## Lipid composition of postnatal day 10 mouse retina from Cfap418 heterozygous littermates

Whole retinas were taken from 10-day-old mice carrying one functional copy of Cfap418. These heterozygous littermates served as controls in a study of Cfap418 knockouts. CFAP418 is a conserved protein whose loss causes ciliopathies and inherited retinal degeneration, and it binds phosphatidic acid and cardiolipin. Lipids were extracted with methanol and methyl tert-butyl ether and profiled by untargeted reversed-phase LC-MS in positive and negative ion modes.

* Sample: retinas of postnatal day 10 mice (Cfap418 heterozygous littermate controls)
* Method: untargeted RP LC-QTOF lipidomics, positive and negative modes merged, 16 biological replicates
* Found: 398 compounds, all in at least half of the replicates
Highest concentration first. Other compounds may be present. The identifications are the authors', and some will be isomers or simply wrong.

* PE 16:0_22:6
* PE 18:0_22:6
* PC 16:0_18:1
* PC 16:0_16:0
* PS 18:0_22:6
* PI 18:0_20:4
* PC 16:0_22:6
* PC 18:0_18:1
* PC 16:0_16:1
* PS 18:0_18:1
* PC 14:0_16:0
* PC 18:0_22:6
* PE 18:0_20:4
* CE 22:6
* DG 18:0_20:4
* PC 16:0_18:0
* PC 16:0_18:2
* PC 16:0_20:4
* PS 22:6_22:6
* PE 18:1_22:6
* PC 18:1_18:1
* PC 18:0_18:2
* PE 18:0_18:1
* PE O-16:1_22:6
* PE 22:6_22:6
* PI 16:0_20:4
* PE O-18:2_20:4
* PE O-18:1_22:6
* PS 18:0_20:4
* PE 22:4_22:6
* PS 18:0_22:5
* PI 18:1_20:4
* PE 16:0_18:1
* PS 18:0_22:4
* PC 16:0_22:5
* PS 18:0_20:3
* PC 18:1_20:4
* PC 17:0_20:4
* PE 16:0_20:4
* PE O-16:1_20:4
* PS 22:4_22:6
* PC 18:1_22:6
* PE O-18:2_22:6
* PC 14:0_16:1
* PE 18:1_20:4
* PC 16:0_20:3 or PC 18:1_18:2
* PC 16:1_16:1
* SM 34:1;O2
* CE 22:4
* PS 22:5_22:6
* PC 20:4_22:6
* PC 16:1_20:4
* CE 20:4
* DG 16:0_22:6
* PE 18:0_22:5
* PC 16:0_20:0 or PC 18:0_18:0
* DG 16:0_20:4
* PS 24:4_22:6
* PC 34:3
* PE O-18:1_20:4
* PC O-33:5
* CE 22:5
* DG 22:6_22:6
* PC 16:1_22:6
* CE 18:2
* PE O-40:6
* CE 18:1
* SM 36:1;O2
* PE 18:1_18:1
* PS 18:1_22:6
* PC O-35:6
* PC 16:0_20:5
* PS 18:0_16:1
* CE 20:3
* CAR 16:0
* PE 18:0_20:3
* PC 20:4_20:4
* PC 18:0_20:2
* PC O-34:1
* PC O-18:1_16:0
* DG 16:0_22:5
* PC 38:1
* PC 18:0_20:3
* PE 18:0_18:2
* PC 18:0_20:4
* PG 16:0_18:1
* PC O-32:1
* PC 18:0_22:4
* PE 20:4_22:6
* PC 14:0_20:4
* PE O-16:1_22:4
* PS 18:0_18:2
* CAR 14:0
* PC 50:6
* DG 18:0_22:6
* PE O-16:1_18:1
* PI 16:1_22:5
* PE 16:1_22:6
* PS 16:0_22:6
* PC O-32:0
* PE 20:3_22:6
* PE O-18:3_22:6
* PC 18:0_22:5
* PE 16:1_18:1
* PC O-31:2
* PC O-38:6
* LPC 16:0
* SM 36:2;O2
* PC O-38:5
* CE 20:5
* PA 16:0_18:1
* PE O-18:1_22:4
* PE 16:0_18:0
* PC O-36:4
* PC 18:0_24:4
* GM3 34:1;O2
* PI 16:1_20:4
* PI 20:4_22:6
* PI 18:0_20:3
* PE 18:0_22:3
* PE 20:2_22:6
* CAR 18:1
* PC 42:6
* PI 18:0_22:6
* CE 20:2
* PE O-18:2_22:5
* PE 18:2_22:6
* TG 16:0_16:0_18:1
* LPE 18:0
* PC 48:6
* PE 18:1_18:2
* PE 16:0_16:1
* DG 16:0_18:2
* PC O-40:7
* PC O-30:0
* DG 16:0_18:1
* SM 38:1;O2
* PG 22:6_22:6
* TG 16:0_18:0_18:2
* PC 14:0_22:6
* HexCer 40:1;O2
* PC 34:2
* CAR 14:1
* CAR 20:4
* PE 18:0_20:2
* DG 18:1_22:6
* BMP 22:6_22:6
* DG 18:2_22:5
* SM 42:2;O2
* PS 20:1_22:6
* PE O-18:1_22:5
* CAR 18:2
* TG 16:0_18:1_18:2
* Cer 18:1;O2/18:0
* PC O-34:2
* PE 18:0_22:4
* Cholesterol
* CAR 16:1
* TG 16:0_16:0_18:2
* CL 16:1_18:1_18:0_18:2
* PE 18:0_24:4
* PE O-18:2_18:1
* CAR 18:0
* PE 16:0_16:0
* LPC 18:0
* CAR 12:0
* PE 16:0_20:5
* PE 16:1_20:4
* PE O-18:1_18:1
* CL 70:4
* PC 14:0_15:0
* PE O-16:1_22:5
* TG 16:0_16:0_16:0
* CL 16:1_18:1_18:1_18:2
* CE 18:3
* SM 40:1;O2
* PE 19:1_20:4
* PE O-16:1_20:5
* PE O-18:3_20:4
* PE 14:0_22:6
* PE 20:1_22:6 or PE 22:3_20:4
* DG 18:1_18:2
* TG 16:0_18:0_18:1
* HexCer 42:1;O2
* PG 16:0_20:2
* HexCer 38:1;O2
* CL 16:0_18:1_16:0_18:1
* SM 42:3;O2
* TG 18:1_18:1_18:2
* DG 18:1_22:4
* PE 17:0_22:6
* DG 14:0_22:6
* PG 18:0_18:1
* PC O-34:0
* HexCer 36:1;O2
* HexCer 42:2;O2
* PC O-36:6
* TG 14:0_16:0_18:1
* PE O-18:2_16:1
* TG 16:0_16:0_22:6
* TG 16:0_18:1_22:6
* PE 24:4_22:6
* TG 16:0_18:2_18:2
* PE 22:3_22:6
* PC O-40:6
* PE O-18:0_20:4
* GM3 36:1;O2
* TG 18:1_18:2_18:2
* PC O-18:1_20:4
* PI 18:0_22:4
* SM 36:0;O2
* PE O-18:0_22:4
* PE O-16:1_16:0
* DG 18:0_22:5
* SM 40:2;O2
* CAR 22:6
* TG 16:0_18:1_22:5
* PE 18:0_20:1
* DG 18:0_20:3
* PE 18:3_22:6
* PE O-18:1_16:0
* CL 68:2
* DG 14:0_18:1
* TG 14:0_16:0_18:2
* CL 68:4
* TG 14:0_18:1_18:2
* PC O-16:2_20:4
* Cer 18:1;O2/16:0
* LPE 16:0
* TG 16:0_22:6_22:6
* TG 16:0_18:1_22:4
* PE O-16:1_22:3
* PG 18:1_22:6
* CL 70:5
* PE 16:1_18:2
* CAR 16:2
* SM 38:2;O2
* CAR 20:5
* CL 68:3
* CL 72:5
* PE 19:1_22:6
* DG 18:0_22:4
* PC 22:5_22:6
* TG 14:0_16:0_16:0
* PC 22:4_22:6
* PE O-16:1_16:1
* SM 42:1;O2
* DG 18:2_22:6
* SM 34:2;O2
* PG 18:0_20:4
* CAR 14:2
* PE O-16:2_22:6
* TG 16:0_18:1_20:4
* TG 18:2_18:2_18:2
* GM3 34:0;O2
* PE O-16:1_20:3
* TG 16:0_18:0_20:4
* PA 18:0_20:4
* TG 12:0_16:0_18:1
* DG 18:0_18:1
* PC 24:4_22:6
* PG 16:0_20:4
* CAR 18:3
* PC O-31:3
* LPI 20:4
* TG 18:0_18:1_20:4
* PE O-18:1_24:4
* PG 22:5_22:6
* TG 16:0_18:2_22:6
* Cer 18:2;O2/18:0
* TG 16:0_18:2_20:4
* TG 16:0_18:2_22:4
* PE O-18:1_20:3
* DG 14:0_18:2
* CL 68:5
* Cer 18:1;O2/20:0
* TG 16:0_18:2_20:5
* TG 18:0_18:2_22:5
* TG 16:0_18:2_18:3
* CAR 20:3
* TG 12:0_16:0_18:2
* PI 22:6_22:6
* PG 16:0_18:2 or PG 16:1_18:1
* PC O-29:2
* TG 18:1_18:2_20:1
* TG 12:0_16:0_16:0
* PC O-32:2
* TG 16:0_16:0_20:4
* DG 14:0_16:0
* TG 16:0_16:0_22:5
* LPC 18:1
* LPS 22:6
* TG 14:0_16:0_22:6
* PG 20:4_22:6
* TG 16:0_18:2_22:5
* PG 18:2_22:6 or PG 20:4_20:4
* TG 18:0_18:2_22:4
* TG 12:0_18:1_18:2
* PE 21:2_22:6
* SM 32:1;O2
* TG 14:0_18:2_18:2
* TG 18:1_18:1_22:4
* PC 13:0_16:1
* PG 20:3_22:6
* PE O-20:3_22:6
* PG 22:4_22:6
* PE O-18:2_20:1
* TG 18:0_18:2_22:6
* TG 18:1_18:2_22:6
* Cer 18:1;O2/22:0
* CAR 20:2
* PC O-36:0
* TG 16:0_20:4_22:6
* TG 18:2_20:4_22:5
* CAR 20:1
* PG 18:2_18:2
* LPC 22:6
* TG 18:1_18:2_22:4
* TG 56:3
* TG 18:0_18:1_22:4
* Cer 18:2;O2/24:1
* TG 12:0_14:0_18:2
* TG 18:0_22:5_22:6
* DG 18:2_18:2
* TG 12:0_18:2_18:2
* TG 12:0_14:0_18:1
* PC 22:6_22:6
* TG 18:2_18:2_22:4
* LPC 14:0
* SM 37:1;O2
* LPC 20:4
* DG 16:0_18:3
* TG 16:0_22:5_22:6
* CAR 22:5
* TG 18:2_18:2_20:4
* TG 14:0_16:0_20:4
* TG 12:0_14:0_16:0
* TG 16:0_22:4_22:5
* TG 18:2_20:4_22:4
* TG 12:0_16:0_22:6
* PE O-14:1_22:6
* TG 18:2_18:2_18:3
* TG 14:0_18:2_18:3
* TG 18:2_22:4_22:6
* TG 18:2_18:2_22:5
* TG 14:0_16:0_22:5
* TG 14:0_18:2_22:6
* TG 22:6_22:6_22:6
* TG 14:0_18:2_22:5
* PG 16:1_22:6
* TG 14:0_18:2_20:4
* TG 12:0_12:0_18:1
* TG 18:2_18:2_22:6
* TG 14:0_22:6_22:6
* TG 12:0_18:2_22:4
* TG 12:0_12:0_18:2
* Cer 18:2;O2/16:0
* SM 33:1;O2
* CAR 20:0
* TG 17:0_18:1_18:2
* TG 14:0_18:2_20:5
* TG 18:2_18:3_20:4
* TG 12:0_16:0_18:3
* TG 12:0_18:1_20:4
* TG 20:4_22:6_22:6
* TG 20:1_22:5_22:6
* TG 15:0_18:1_18:2
* TG 18:2_22:6_22:6
* LPC 17:0
* TG 16:0_20:5_22:6
* TG 14:0_20:4_22:6
* TG 17:0_18:2_18:2
* TG 12:0_14:0_18:3
* TG 14:0_17:1_18:2
* TG 22:4_22:6_22:6
* TG 17:1_18:2_18:2
* TG 55:4
* TG 12:0_18:2_20:4
* TG 15:0_18:2_18:2
* TG 15:0_16:0_22:6
* TG 18:2_22:5_22:6
* TG 15:0_18:1_22:6
* TG 20:1_22:6_22:6
* TG 12:0_12:0_18:3
* TG 17:0_18:2_22:5
* TG 17:0_18:1_20:4
* TG 14:0_20:4_20:5
* TG 12:0_18:2_22:6
* TG 20:2_22:6_22:6
* TG 12:0_14:0_22:5
* TG 12:0_14:0_20:4
* TG 22:5_22:6_22:6
* TG 18:3_22:6_22:6
* TG 17:0_18:2_22:6
* TG 12:0_12:0_22:6
* TG 12:0_12:0_20:4
* TG 12:0_14:0_20:5
* TG 50:8

Phospholipids carrying docosahexaenoic acid (22:6), chiefly PE 16:0_22:6, PE 18:0_22:6, PS 18:0_22:6 and PC 16:0_22:6, rank near the top, as expected for photoreceptor-rich retina. Stearoyl-arachidonoyl PI (18:0_20:4) is the leading phosphatidylinositol. Free cholesterol ionizes poorly in this kind of LC-MS, so its low rank probably understates its true abundance.